Title: IL-4 stimulation versus no treatment: polar metabolites in wild-type mouse bone marrow-derived macrophages

Wild-type mouse bone marrow-derived macrophages were treated with IL-4 (20 ng/ml) for 16 hours and compared with untreated cells. IL-4 signals through STAT6 to produce alternatively activated (M2-like) macrophages. These cells induce arginase-1, which converts arginine to ornithine and urea, and they shift toward oxidative and anabolic metabolism.

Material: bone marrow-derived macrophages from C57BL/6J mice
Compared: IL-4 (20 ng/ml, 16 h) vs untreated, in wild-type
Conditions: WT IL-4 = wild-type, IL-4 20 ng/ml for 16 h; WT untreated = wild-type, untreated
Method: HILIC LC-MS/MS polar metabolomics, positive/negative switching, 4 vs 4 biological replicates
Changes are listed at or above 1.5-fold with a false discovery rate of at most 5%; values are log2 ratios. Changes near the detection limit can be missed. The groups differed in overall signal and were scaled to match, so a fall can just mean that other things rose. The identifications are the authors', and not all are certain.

Of 184 compounds compared, 36 were higher and 24 lower in “WT IL-4” than in “WT untreated”.

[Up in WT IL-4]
{"compound": "N-Carbamoylaspartic acid", "log2 fold change": "+4.5", "replicates agreeing": "4/4"}
{"compound": "Ornithine", "log2 fold change": "+3.4", "replicates agreeing": "4/4"}
{"compound": "dCDP", "log2 fold change": "+3.0", "replicates agreeing": "4/4"}
{"compound": "Creatine", "log2 fold change": "+1.8", "replicates agreeing": "4/4"}
{"compound": "S-Adenosylmethionine", "log2 fold change": "+1.8", "replicates agreeing": "4/4"}
{"compound": "Glyceraldehyde 3-phosphate or Dihydroxyacetone phosphate", "log2 fold change": "+1.7", "replicates agreeing": "4/4"}
{"compound": "NADPH", "log2 fold change": "+1.5", "replicates agreeing": "4/4"}
{"compound": "Phosphocreatine", "log2 fold change": "+1.4", "replicates agreeing": "4/4"}
{"compound": "dCTP", "log2 fold change": "+1.4", "replicates agreeing": "4/4"}
{"compound": "GABA", "log2 fold change": "+1.3", "replicates agreeing": "4/4"}
{"compound": "Phosphoenolpyruvic acid", "log2 fold change": "+1.3", "replicates agreeing": "4/4"}
{"compound": "Pentose phosphate", "log2 fold change": "+1.3", "replicates agreeing": "4/4"}
{"compound": "Sedoheptulose 7-phosphate", "log2 fold change": "+1.2", "replicates agreeing": "4/4"}
{"compound": "Phosphocholine", "log2 fold change": "+1.1", "replicates agreeing": "4/4"}
{"compound": "Dimethylglycine", "log2 fold change": "+1.1", "replicates agreeing": "4/4"}
{"compound": "Cystathionine", "log2 fold change": "+1.1", "replicates agreeing": "4/4"}
{"compound": "2-Phosphoglyceric acid or 3-Phosphoglyceric acid", "log2 fold change": "+1.0", "replicates agreeing": "4/4"}
{"compound": "Citric acid or Isocitric acid", "log2 fold change": "+1.0", "replicates agreeing": "4/4"}
{"compound": "dCMP", "log2 fold change": "+0.9", "replicates agreeing": "4/4"}
{"compound": "6-Phosphogluconic acid", "log2 fold change": "+0.9", "replicates agreeing": "4/4"}
{"compound": "5'-Methylthioadenosine", "log2 fold change": "+0.9", "replicates agreeing": "4/4"}
{"compound": "Glycerol 2-phosphate or Glycerol 3-phosphate", "log2 fold change": "+0.8", "replicates agreeing": "4/4"}
{"compound": "Fructose 1,6-bisphosphate or Fructose 2,6-bisphosphate", "log2 fold change": "+0.8", "replicates agreeing": "4/4"}
{"compound": "UDP", "log2 fold change": "+0.7", "replicates agreeing": "4/4"}
{"compound": "UTP", "log2 fold change": "+0.7", "replicates agreeing": "4/4"}
{"compound": "Fructose 6-phosphate or Glucose 1-phosphate or Glucose 6-phosphate", "log2 fold change": "+0.7", "replicates agreeing": "4/4"}
{"compound": "Phosphoserine", "log2 fold change": "+0.7", "replicates agreeing": "4/4"}
{"compound": "Galactonic acid or Gluconic acid", "log2 fold change": "+0.7", "replicates agreeing": "4/4"}
{"compound": "UMP", "log2 fold change": "+0.6", "replicates agreeing": "4/4"}
{"compound": "Glutamic acid", "log2 fold change": "+0.6", "replicates agreeing": "4/4"}

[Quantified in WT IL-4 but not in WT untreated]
{"compound": "Guanidoacetic acid", "replicates detected": "4/4"}
{"compound": "AICAR", "replicates detected": "4/4"}
{"compound": "Hydroxyproline or 5-Aminolevulinic acid or N-Acetyl-beta-alanine", "replicates detected": "4/4"}
{"compound": "dTTP", "replicates detected": "4/4"}
{"compound": "SAICAR", "replicates detected": "4/4"}
{"compound": "dATP", "replicates detected": "4/4"}

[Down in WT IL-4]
{"metabolite": "Cystine", "log2 fold change": -4.0, "replicates agreeing": "4/4"}
{"metabolite": "Uridine", "log2 fold change": -3.3, "replicates agreeing": "4/4"}
{"metabolite": "Galactosamine or Glucosamine", "log2 fold change": -2.6, "replicates agreeing": "4/4"}
{"metabolite": "Hypoxanthine", "log2 fold change": -2.6, "replicates agreeing": "4/4"}
{"metabolite": "Agmatine", "log2 fold change": -2.6, "replicates agreeing": "4/4"}
{"metabolite": "Cytidine", "log2 fold change": -2.4, "replicates agreeing": "4/4"}
{"metabolite": "Orotic acid", "log2 fold change": -2.3, "replicates agreeing": "4/4"}
{"metabolite": "N-Acetylhexosamine", "log2 fold change": -2.3, "replicates agreeing": "4/4"}
{"metabolite": "Guanosine", "log2 fold change": -2.2, "replicates agreeing": "4/4"}
{"metabolite": "Isobutyric acid", "log2 fold change": -2.0, "replicates agreeing": "2/2"}
{"metabolite": "Guanine", "log2 fold change": -1.9, "replicates agreeing": "4/4"}
{"metabolite": "Guanidine", "log2 fold change": -1.8, "replicates agreeing": "3/3"}
{"metabolite": "Thymidine", "log2 fold change": -1.8, "replicates agreeing": "4/4"}
{"metabolite": "Adenylosuccinic acid", "log2 fold change": -1.7, "replicates agreeing": "4/4"}
{"metabolite": "Spermidine", "log2 fold change": -1.7, "replicates agreeing": "4/4"}
{"metabolite": "Arginine", "log2 fold change": -1.6, "replicates agreeing": "4/4"}
{"metabolite": "Xanthine", "log2 fold change": -1.5, "replicates agreeing": "4/4"}
{"metabolite": "CDP-choline", "log2 fold change": -1.4, "replicates agreeing": "4/4"}
{"metabolite": "N-Acetylaspartic acid", "log2 fold change": -1.2, "replicates agreeing": "4/4"}
{"metabolite": "Citraconic acid", "log2 fold change": -1.2, "replicates agreeing": "4/4"}
{"metabolite": "Gulonolactone", "log2 fold change": -1.1, "replicates agreeing": "4/4"}
{"metabolite": "Cytosine", "log2 fold change": -1.1, "replicates agreeing": "4/4"}
{"metabolite": "Butyric acid", "log2 fold change": -1.0, "replicates agreeing": "4/4"}
{"metabolite": "Galactose or Glucose", "log2 fold change": -1.0, "replicates agreeing": "4/4"}

Ornithine rises about tenfold while arginine falls, the metabolic signature of arginase-1 induction. Some intermediates of pyrimidine and purine synthesis rise, such as N-carbamoylaspartate, SAICAR and AICAR, as do deoxynucleotides, glycolytic and pentose phosphate intermediates, and NADPH. Free nucleosides and bases such as uridine, cytidine, guanosine and hypoxanthine fall.